**Pak6 (non-specific serine/threonine protein kinase) in Rattus norvegicus**

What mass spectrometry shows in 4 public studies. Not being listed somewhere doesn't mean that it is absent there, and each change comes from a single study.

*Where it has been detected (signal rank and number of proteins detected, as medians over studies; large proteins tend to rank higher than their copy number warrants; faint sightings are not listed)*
  medial prefrontal cortex: rank 2200 of 4500 (1 study)
  hippocampus: rank 4600 of 8000 (3 studies, 2200 to 6200)

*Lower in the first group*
  rat INS-1E insulinoma cells | thapsigargin 200 nM (24 h) vs untreated | 1.3x (n=2)